== F46E10.9 (Thioredoxin domain-containing protein), Caenorhabditis elegans ==

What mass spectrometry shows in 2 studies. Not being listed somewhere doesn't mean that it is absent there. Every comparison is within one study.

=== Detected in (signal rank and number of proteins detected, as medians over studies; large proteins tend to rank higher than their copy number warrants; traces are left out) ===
- L4 larva [rank 340 of 6000 (1 study)]
- whole body [rank 1100 of 5800 (2 studies, 350 to 1800)]

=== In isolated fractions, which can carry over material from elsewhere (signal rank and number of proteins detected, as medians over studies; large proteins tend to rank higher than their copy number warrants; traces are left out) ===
- L4 larva, mitochondria [rank 130 of 5900 (1 study)]